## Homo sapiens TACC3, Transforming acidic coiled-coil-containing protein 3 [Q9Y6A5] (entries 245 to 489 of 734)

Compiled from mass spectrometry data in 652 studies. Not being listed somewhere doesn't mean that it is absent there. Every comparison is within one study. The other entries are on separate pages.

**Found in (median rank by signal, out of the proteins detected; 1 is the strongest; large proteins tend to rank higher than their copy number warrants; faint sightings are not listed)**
- PC-3 cells	#3300 of 7500 (3 studies, 2800 to 5700)
- MelJuSo cells	#3100 of 6700 (1 study)
- ECRF24 cells	#2200 of 3300 (1 study)
- H441 cells	#3300 of 7700 (2 studies, 2700 to 4000)
- activated CD4+ T cells	#2200 of 3400 (1 study)
- platelets	#2300 of 3500 (3 studies, 2000 to 2500)
- SK-MEL-28 cells	#4000 of 11000 (1 study)
- induced regulatory T cells	#2300 of 3500 (1 study)
- SQ20B cells	#2200 of 3200 (1 study)
- MEG-01 cells	#3300 of 7400 (1 study)
- SW480 cells	#3300 of 7400 (6 studies, 2000 to 4500)
- skull	#2800 of 5100 (1 study)
- Huh1 cells	#3000 of 5900 (2 studies, 2400 to 3500)
- hESC-derived organoids	#3300 of 7200 (1 study)
- HEK293A cells	#2600 of 4400 (1 study)
- MCF7 cells	#3100 of 6400 (16 studies, middle half 2300 to 3800)
- HBEC3-KT cells	#2700 of 4600 (1 study)
- renal proximal tubular epithelial cells	#3400 of 7500 (1 study)
- Capan-2 cells	#2800 of 4900 (1 study)
- HT-29 cells	#3400 of 7500 (5 studies, 1200 to 4800)
- BJ-5ta cells	#3200 of 6400 (1 study)
- LS174T cells	#2700 of 4700 (2 studies, 1900 to 3500)
- Flp-In 293 cells	#3500 of 7700 (1 study)
- EA.hy926 cells	#3500 of 7900 (2 studies, 3100 to 4000)
- MOLM-13 cells	#3100 of 5800 (3 studies, 1200 to 4200)
- KM12L4a cells	#3000 of 5600 (1 study)
- T47D cells	#3000 of 5600 (5 studies, 1900 to 3700)
- Hs 578T cells	#3100 of 5600 (2 studies, 2200 to 3900)
- VL-17A cells	#3200 of 6100 (1 study)
- HEK293 Flp-In cells	#3700 of 8400 (1 study)
- U-87 MG cells	#3600 of 7900 (2 studies, 3600 to 3700)
- A549-hACE2 cells (Homo sapiens with Severe acute respiratory syndrome coronavirus 2)	#3400 of 6700 (1 study)
- cultured cancer cells	#3800 of 8300 (1 study)
- LP-1 cells	#3800 of 8100 (1 study)
- MNT-1 cells	#3200 of 5800 (2 studies, 2000 to 4300)
- OECM-1 cells	#3400 of 6700 (1 study)
- OE33 cells	#2600 of 3700 (1 study)
- QBI-293 cells	#3500 of 7000 (1 study)
- OCI-AML3 cells	#2800 of 4300 (3 studies, 2100 to 2800)
- Calu-3 cells (Homo sapiens with Severe acute respiratory syndrome coronavirus 2)	#3700 of 7400 (3 studies, 3500 to 5000)
- keratinocytes	#2800 of 4200 (1 study)
- A-498 cells	#3100 of 5300 (2 studies, 2300 to 4000)
- MV4-11 cells	#3400 of 6300 (6 studies, 1200 to 4900)
- A549-hACE2 cells	#3500 of 6700 (1 study)
- skin fibroblasts	#2700 of 4100 (3 studies, 2400 to 4400)
- glioblastoma cells	#4000 of 8700 (2 studies, 2300 to 5700)
- OV81.2 cells	#3600 of 7200 (1 study)
- iPSC-derived neurons	#3400 of 6300 (2 studies, 1400 to 5400)
- T2 cells	#3000 of 4700 (1 study)
- PNT1A cells	#3100 of 5300 (1 study)
- HFFF-TERT fibroblasts (Homo sapiens with Human betaherpesvirus 5)	#3800 of 7800 (1 study)
- AML blasts	#3300 of 5800 (2 studies, 3100 to 3500)
- low-grade serous ovarian carcinoma cell lines	#3200 of 5500 (1 study)
- H4 cells	#3100 of 5100 (1 study)
- MUTZ-3 cells	#2800 of 4200 (1 study)
- NCI-H1975 cells	#3900 of 7900 (1 study)
- JHOC-5 cells	#3700 of 6900 (2 studies, 3100 to 4300)
- D283 Med cells	#4300 of 9600 (1 study)
- MCF10A cells	#4100 of 8400 (2 studies, 3200 to 4900)
- cervical squamous cell carcinoma cells	#3600 of 6300 (1 study)
- peripheral blood leukemia cells	#3400 of 5600 (3 studies, 3300 to 3800)
- EBC-1 cells	#3800 of 7100 (1 study)
- Merkel cell carcinoma xenograft tumor (Homo sapiens with Mus musculus)	#4600 of 11000 (1 study)
- BT-549 cells	#3500 of 5900 (2 studies, 2700 to 4200)
- SK-N-BE(2) cells	#3400 of 5600 (1 study)
- SK-MEL-147 cells	#4000 of 8000 (1 study)
- BT-474 cells	#3500 of 5800 (4 studies, 2500 to 3800)
- Huh7 cells (Homo sapiens with MERS coronavirus)	#3800 of 6900 (1 study)
- pancreatic cancer cells	#3800 of 7000 (2 studies, 3600 to 4100)
- A375R cells	#3400 of 5600 (1 study)
- LPS141 cells	#4200 of 8200 (1 study)
- KM12SM cells	#3800 of 6700 (1 study)
- GSC456 glioblastoma stem cells	#3900 of 7000 (1 study)
- 143B cells	#3100 of 4500 (1 study)
- HPNE cells	#3300 of 4900 (1 study)
- iPSC-derived cardiomyocytes	#4400 of 8600 (2 studies, 4300 to 4400)
- fibroblasts	#4000 of 7300 (3 studies, 2600 to 4600)
- tumor	#3700 of 6200 (1 study)
- CaOV3 cells	#3400 of 5000 (1 study)
- bone marrow plasma cells	#3700 of 5900 (1 study)
- CD8+ CAR-T cells	#3800 of 6400 (1 study)
- SNU-387 cells	#3800 of 6300 (2 studies, 2900 to 4700)
- A431 cells	#4300 of 8000 (2 studies, 4000 to 4600)
- vertebra bone marrow	#3600 of 5400 (1 study)
- lung	#4000 of 6700 (2 studies, 2600 to 5300)
- COR-L24 cells	#4500 of 8500 (1 study)
- peripheral blood AML blasts	#3600 of 5500 (1 study)
- A673 cells	#3700 of 5900 (2 studies, 3700 to 3800)
- iPSC-derived macrophages	#4700 of 9100 (1 study)
- Huh7 cells (Homo sapiens with SARS coronavirus)	#3900 of 6500 (1 study)
- SK-MEL-2 cells	#4000 of 6600 (1 study)
- gastric cancer cell lines	#4200 of 7500 (1 study)
- HepG2 cells	#4400 of 7900 (10 studies, middle half 3400 to 4900)
- bone marrow mesenchymal stem cells	#4200 of 7100 (1 study)
- WM239A cells	#4200 of 7200 (1 study)
- NCI-H660 cells	#4900 of 9500 (1 study)
- induced neurons	#4500 of 8100 (2 studies, 3000 to 6000)
- umbilical vein endothelial cells	#4000 of 6300 (2 studies, 3900 to 4100)
- RPMI-8226 cells	#3900 of 6200 (2 studies, 2900 to 5000)
- A549-ACE2 cells (Homo sapiens with Severe acute respiratory syndrome-related coronavirus)	#3800 of 5700 (1 study)
- melanoma cells	#4300 of 7400 (1 study)
- HFFF-TERT fibroblasts (Homo sapiens with human cytomegalovirus)	#4400 of 7300 (1 study)
- iPSC-derived myoblasts	#3900 of 5700 (1 study)
- cancer-associated fibroblasts	#4200 of 6700 (2 studies, 3900 to 4500)
- KYSE-270 cells	#4700 of 8300 (1 study)
- Calu-3 cells	#4500 of 7400 (2 studies, 4000 to 5000)
- TT cells	#4700 of 8100 (1 study)
- A549 cells (Homo sapiens with Influenza A virus)	#5000 of 8800 (2 studies, 4100 to 5800)
- medulloblastoma	#4500 of 7200 (1 study)
- LNCaP cells	#4400 of 6700 (3 studies, 3300 to 4700)
- ovarian tumor	#4800 of 8100 (2 studies, 4300 to 5300)
- osteoblasts	#4500 of 7100 (1 study)
- NCI-H2030 cells	#4300 of 6200 (1 study)
- BE(2)-C cells	#4700 of 7400 (1 study)
- head and neck squamous cell carcinoma tumor	#5300 of 9200 (1 study)
- KM12C cells	#4500 of 6800 (1 study)
- TIG-3 cells	#4600 of 6700 (1 study)
- fibroblasts (Homo sapiens with human cytomegalovirus)	#4600 of 6600 (1 study)
- cholangiocytes	#5000 of 7500 (1 study)
- lentoid bodies	#5400 of 8700 (1 study)
- HMy2.C1R cells	#5200 of 7700 (1 study)
- ARPE-19 cells	#5700 of 8300 (1 study)
- colorectal tumor	#6300 of 10000 (1 study)
- SW1463 cells	#6000 of 8600 (1 study)

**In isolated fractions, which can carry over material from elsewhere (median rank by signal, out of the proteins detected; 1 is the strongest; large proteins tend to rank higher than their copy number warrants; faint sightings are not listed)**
- MCF-12F cells, mitochondria	#72 of 2100 (1 study)
- K562 cells, NP-40-soluble fraction	#420 of 5400 (1 study)
- U937 cells, culture medium	#320 of 2100 (1 study)
- fibroblasts, cytosol (Homo sapiens with Murine respirovirus)	#620 of 5900 (1 study)
- fibroblasts, cytosol	#670 of 6100 (1 study)
- Huh7 cells, cytoplasm	#1100 of 5700 (1 study)

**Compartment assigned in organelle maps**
- cytosol	U2OS cells, Flp-In 293 cells, HEK293 cells, CFBE41o- cells
- cytosol, including cytoskeleton	HCC827 cells, NCI-H322 cells

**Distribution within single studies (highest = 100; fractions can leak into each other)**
- haematopoietic and lymphoid cancer cell lines 100, endometrium cancer cell lines 48, bone cancer cell lines 43, prostate cancer cell lines 42, down to pleura cancer cell lines 16
- HCC1954 cells 100, HCC1187 cells 82, BT-549 cells 81, LCC2 cells 74, down to SK-BR-3 cells 40
- SUM149PT cells 100, BT-20 cells 91, CAL-51 cells 79, HCC38 cells 68, down to HCC1419 cells 45
- induced pluripotent stem cells 100, embryoid bodies 66, foreskin fibroblasts 27
- induced pluripotent stem cells 100, HT-29 cells 71, RKO cells 53
- embryonic stem cells 100, embryoid bodies 55, foreskin fibroblasts 40
- embryonic stem cells 100, embryoid bodies 43, foreskin fibroblasts 37
- SKM-1 cells 100, U-937 cells 82, PL-21 cells 77, THP-1 cells 59, down to MV4-11 cells 20
- SU.86.86 cells 100, COR-L24 cells 53, TT cells 37, KYSE-270 cells 35
- Hep3B cells 100, PH5CH hepatocytes 98, HLE cells 93, HuH-6 cells 85, down to HepG2 cells 9
- K562 cells 100, BLM cells 71, Jurkat cells 63, NCI-H2030 cells 55, down to SK-MEL-147 cells 33
- HPAC cells 100, PANC-1 cells 58, SW1990 cells 36, AsPC-1 cells 35, down to MIA PaCa-2 cells 27
- Hep3B cells 100, PH5CH cells 97, HLE cells 93, Huh-6 cells 85, down to HepG2 cells 9
- NCI-H23 cells culture medium 100, NCI-H1975 cells culture medium 68, NCI-H1437 cells culture medium 38
- ES-2 cells 100, JHOC-5 cells 45, CaOV3 cells 37, NIH:OVCAR-3 cells 33, down to A2780 cells 16
- fractions of neural stem cells: cytosol 100, whole 75, nucleus 23
- MDA-MB-231 cells mitochondria 100, T47D cells mitochondria 98, MCF-12F cells mitochondria 15
- K562 cells 100, NOMO-1 cells 97, MOLM-16 cells 35

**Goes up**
- 22Rv1 prostate cancer cells vs benign RWPE-1 cells, both in MEM [human 22Rv1 prostate cancer cells vs human RWPE-1 benign prostate epithelial cells]: 1.6-fold (n=3)
- PTGES3 CRISPRi knockdown vs control sgRNA [human 22Rv1 prostate cancer cells expressing CRISPRi]: 1.7-fold (n=3)
- 2-cell embryo vs germinal vesicle oocyte [human oocytes and preimplantation embryos from clinically discarded material]: 4.1-fold (n=2)
- dBET6-resistant vs parental [human A1847 ovarian cancer cells]: 2.6-fold (n=4)
- thalidomide-degrader-resistant vs parental [human A1847 ovarian cancer cells]: 2.3-fold (n=4)
- gemcitabine (20 nM, 24 h) vs untreated [human A375 melanoma cells]: 2.6-fold (n=3)
- riboflavin-deficient vs 1 µM riboflavin medium, 96 h [human A375 melanoma cells]: 1.6-fold (n=5)
- CR-1-31-B (10 nM, 36 h) vs DMSO [human A375 melanoma cells]: 1.6-fold (n=4)
- CR-1-31-B (10 nM, 36 h) vs DMSO [BRAF-inhibitor-resistant human A375R melanoma cells selected with PLX4032]: 1.7-fold (n=4)
- EBV infection (4 days) vs uninfected [primary B cells isolated from human peripheral blood and cultured]: 1.7-fold (n=3)
- EBV infection (7 days) vs uninfected [primary B cells isolated from human peripheral blood and cultured]: 1.4-fold (n=3)
- 50 µM morphine (24 h) vs untreated [primary human brain microvascular endothelial cells grown in culture]: 1.6-fold (n=3)
- BT-549 triple-negative breast cancer cells vs non-tumorigenic MCF-10A cells [human BT-549 breast cancer cells vs human MCF-10A breast epithelial cells]: 2.2-fold (n=9)
- SARS-CoV-2 infection (24 h) vs mock [human Calu-3 cells]: 1.3-fold (n=3)
- Sendai virus (6 h) vs uninfected [human fibroblast cells]: 1.4-fold (n=2)
- Sendai virus (8 h) vs uninfected [human fibroblast cells]: 1.5-fold (n=2)
- dTAG ligand treatment vs untreated [human HCT116 cells with dTAG-tagged Symplekin]: 1.6-fold (n=4)
- COX6B1 knockout vs wild type [human HEK293 cells]: 1.9-fold (n=3)
- ATP5F1B knockout vs wild type [human HEK293 cells]: 1.7-fold (n=3)
- hypoxia (1% O2, 1 week) vs normoxia (21% O2) [human HEK293 wild-type cells]: 1.7-fold (n=3)
- MLN4924 (2 µM, 24 h) vs DMSO [human HEK293T cells]: 2.1-fold (n=3)
- chronic heat stress 39 °C for 1 day vs 37 °C, wild type [human HEK293T cells]: 1.7-fold (n=3)
- chronic heat stress 39 °C for 1 day vs 37 °C, Hsp90α knockout [human HEK293T cells]: 1.7-fold (n=3)
- chronic heat stress 39 °C for 4 days vs 37 °C, Hsp90α knockout [human HEK293T cells]: 1.6-fold (n=3)
- MG132 vs DMSO in complete medium [human HEK293T cells]: 1.7-fold (n=4)
- MLN4924 vs DMSO in complete medium [human HEK293T cells]: 2.5-fold (n=4)
- MLN4924 vs DMSO in cysteine-free medium [human HEK293T cells]: 2.6-fold (n=4)
- HCMV infection (48 h) vs mock, in wild-type cells [human HFF-1 foreskin fibroblasts]: quantified only in WT HCMV 48h (n=4)
- NCGC-6782 (1 µM, 24 h) vs DMSO [human HT-1080 cells]: 2.5-fold (n=4)
- 6 h (S phase) vs 0 h after release from palbociclib arrest [human hTERT-RPE-1 cells synchronised with palbociclib]: 2-fold (n=2)
- 10 h (G2) vs 0 h after release from palbociclib arrest [human hTERT-RPE-1 cells synchronised with palbociclib]: 3.6-fold (n=2)
- 15 h (M/early G1) vs 0 h after release from palbociclib arrest [human hTERT-RPE-1 cells synchronised with palbociclib]: 4.3-fold (n=2)
- FAM134A/B/C, TEX264 and CCPG1 quintuple knockout vs wild type [day-12 induced neurons derived from human H9 embryonic stem cells]: 1.7-fold (n=3)
- CCPG1 loss added to FAM134A/B/C and TEX264 quadruple knockout (quintuple vs quadruple knockout) [day-12 induced neurons derived from human H9 embryonic stem cells]: 1.6-fold (n=3)
- iPSC 201B7 vs parental dermal fibroblasts [human induced pluripotent stem cells 201B7 vs human dermal fibroblasts HDF1388 in culture]: 8.5-fold (n=3)
- JC polyomavirus infection (day 14) vs mock infection [small extracellular vesicles from the supernatant of human iPSC-derived astrocytes]: quantified only in JCPyV D14 (n=4)
- JC polyomavirus infection (day 21) vs mock infection [small extracellular vesicles from the supernatant of human iPSC-derived astrocytes]: quantified only in JCPyV D21 (n=4)
- JC polyomavirus infection (day 28) vs mock infection [small extracellular vesicles from the supernatant of human iPSC-derived astrocytes]: quantified only in JCPyV D28 (n=4)
- passage 0 vs day 17 of differentiation [human induced pluripotent stem cells differentiated into keratinocytes in culture]: 2.5-fold (n=5)
- chronic BRAF-inhibitor resistant vs parental, both DMSO-treated [human K029A melanoma cells]: 2.2-fold (n=3)
- pitavastatin plus GGPP vs pitavastatin alone, in BRAF-inhibitor resistant cells [human K029A melanoma cells]: 2.4-fold (n=3)
- HSP90beta knockout vs empty vector [human K562 cells]: 3.8-fold (n=5)
- ATP6V1E1 knockdown vs non-targeting control [lysosomes isolated by Lyso-IP from human K562 CRISPRi cells (total lysosomal extract)]: 1.3-fold (n=3)
- PUM2 siRNA vs non-targeting siRNA [human KGN granulosa tumor cells]: 2-fold (n=3)
- large cell carcinoma vs adenocarcinoma [early-stage non-small cell lung cancer tumours]: 1.4-fold (n=22)
- large cell neuroendocrine carcinoma vs adenocarcinoma [early-stage non-small cell lung cancer tumours]: 1.4-fold (n=10)
- doxycycline-induced expanded PABPN1 (Ala16) vs vehicle [cytosolic fraction of human MB135 myoblasts with inducible PABPN1 Ala16]: 1.8-fold (n=3)
- long-term estrogen-deprived (LTED) vs parental, both serum-starved and unstimulated [human MCF7 breast cancer cells]: 1.9-fold (n=3)
- Melbourne Medium vs conventional DMEM, both in 2D culture [human MDA-MB-231 breast cancer cells]: 3-fold (n=4)
- actinomycin D (18 h) vs untreated [human MDA-MB-231 breast cancer cells]: 1.6-fold (n=5)
- CX-5461 (18 h) vs untreated [human MDA-MB-231 breast cancer cells]: 2.7-fold (n=5)
- TR-57 (150 nM, 48 h) vs DMSO vehicle [human MDA-MB-231 triple-negative breast cancer cells]: 2.7-fold (n=11)
- MDA-MB-231 triple-negative breast cancer cells vs non-tumorigenic MCF-10A cells [human MDA-MB-231 breast cancer cells vs human MCF-10A breast epithelial cells]: 4.8-fold (n=9)
- CD44 siRNA knockdown vs control [human MDA-MB-468 breast cancer cells]: 1.3-fold (n=3)
- talazoparib (50 nM, 48 h) vs DMSO [human MEL202 uveal melanoma cells with SF3B1 R625G mutation]: 1.9-fold (n=3)
- talazoparib (50 nM, 48 h) vs DMSO [human MEL202 R625G-DEG (SF3B1 revertant, degron knock-in) uveal melanoma cells]: 1.5-fold (n=2)
- in vivo matured MII vs germinal vesicle stage [human oocytes]: 4.8-fold (n=12)
- wheldone (1 µM, 24 h) vs DMSO [human OV81.2 ovarian cancer cells]: 1.6-fold (n=3)
- wheldone (1 µM, 24 h) vs DMSO [human OVCAR3 ovarian cancer cells]: 1.9-fold (n=3)
- 5 uM brequinar (24 h) vs DMSO [human PaTu-8988T pancreatic cancer cells]: 1.3-fold (n=3)
- PC3 prostate cancer cells vs benign RWPE-1 cells, both in MEM [human PC3 prostate cancer cells vs human RWPE-1 benign prostate epithelial cells]: 2-fold (n=3)
- JNJ-64619178 plus indisulam (96 h) vs DMSO [human PSN1 pancreatic cancer cells]: 1.6-fold (n=8)
- 48 h after enzymatic dissociation vs undissociated monolayer [human induced pluripotent stem cell-derived retinal pigment epithelium monolayers]: 2.9-fold (n=3)
- palbociclib alone (enlarged) vs palbociclib plus Torin1 for 6 days [human RPE1 cells arrested in G1 with palbociclib]: 13-fold (n=3)
- enlarged cells vs contact-inhibited cells, both in palbociclib for 6 days [human RPE1 cells arrested in G1 with palbociclib]: 7.6-fold (n=3)
- VZV infection (48 h) vs uninfected [human SK-N-BE2 neuroblastoma cells]: 2.4-fold (n=12)
- VZV infection (22 h) vs uninfected [human SK-N-BE2 neuroblastoma cells]: 2-fold (n=4)
- VZV infection (30 h) vs uninfected [human SK-N-BE2 neuroblastoma cells]: 2.3-fold (n=4)
- 500 nM decitabine vs untreated [human SKOV3-IP1 ovarian cancer cells]: 1.8-fold (n=3)
- chemotherapy vs DMSO [human SW620 colorectal adenocarcinoma cells expressing HLA-A*03:01]: 1.5-fold (n=3)
- 10 µM ALGERNON (72 h) vs untreated [human U251 glioblastoma cells]: 2.2-fold (n=3)
- temozolomide for 3 days vs untreated [human U251 glioblastoma cells under continuous temozolomide treatment]: 1.9-fold (n=5)
- temozolomide for 6 days vs untreated [human U251 glioblastoma cells under continuous temozolomide treatment]: 2-fold (n=5)
- temozolomide for 21 days vs untreated [human U251 glioblastoma cells under continuous temozolomide treatment]: 1.8-fold (n=5)
- CPSF6 knockdown vs non-silencing control, both at 32 °C [human U-2 OS osteosarcoma cells]: 2.8-fold (n=4)
- 32 °C vs 37 °C in CPSF6 knockdown cells [human U-2 OS osteosarcoma cells]: 2-fold (n=4)

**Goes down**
- 6 Gy irradiation (48 h) vs untreated, in PBRM1 knockout cells [human 1BR3-hTERT immortalized fibroblasts]: 3.1-fold (n=2)
- PeS-9 (4 µM, 48 h) vs DMSO vehicle [human 22Rv1 prostate cancer cells]: 1.9-fold (n=3)
- gemcitabine plus JNK-IN-8 vs gemcitabine alone [human A375 melanoma cells]: 2.8-fold (n=3)
- vemurafenib (24 h) vs untreated [human A375 melanoma cells]: 4.8-fold (n=3)
- riboflavin-deficient vs 1 µM riboflavin medium, 144 h [human A375 melanoma cells]: 1.6-fold (n=5)
- gefitinib (48 h) vs untreated, both with control siRNA [human A431 epidermoid carcinoma cells]: 1.5-fold (n=3)
- dexamethasone (1 µM, 48 h) vs untreated [human A549 lung adenocarcinoma cells]: 3.4-fold (n=4)
- tubercidin vs DMSO, SARS-CoV infected [human A549-ACE2 cells]: 1.7-fold (n=4)
- tubercidin vs DMSO, SARS-CoV-2 infected [human A549-ACE2 cells]: 1.6-fold (n=4)
- adrenocortical tumour vs normal adrenal tissue [adrenal gland tissue from children]: 1.9-fold (n=32)
- LPS (24 h) vs untreated [differentiated polarized monolayers of human ARPE-19 cells]: 1.6-fold (n=3)
- EBV infection (2 days) vs uninfected [primary B cells isolated from human peripheral blood and cultured]: 1.4-fold (n=3)
- 20 µM E2 vs untreated [human BT474 breast cancer cells]: 1.7-fold (n=4)
- tazemetostat vs DMSO, wild-type HIV-1 infection [human CD4+ T cells infected in vitro with wild-type HIV-1]: 1.7-fold (n=6)
- doxycycline-induced EWSR1-FLI1 knockdown vs untreated [human CHLA-10 Ewing sarcoma cells with doxycycline-inducible EWSR1-FLI1 shRNA]: 2.7-fold (n=3)
- doxycycline-induced EWSR1-ERG knockdown vs untreated [human CHLA-25 Ewing sarcoma cells with doxycycline-inducible EWSR1-ERG shRNA]: 2.9-fold (n=3)
- 3 µM Compound X (18 h) vs DMSO vehicle [primary human intrahepatic cholangiocytes grown in culture]: 1.9-fold (n=3)
- cortical organoids (IDMA medium) vs undifferentiated iPSCs [10-week cortical organoids differentiated from human induced pluripotent stem cells vs human induced pluripotent stem cells (UCLiOO017-A-1 line)]: quantified only in iPSC (n=3)
- Torin plus ATR inhibitor vs Torin alone [cultured human cells (FamB set)]: 1.4-fold (n=4)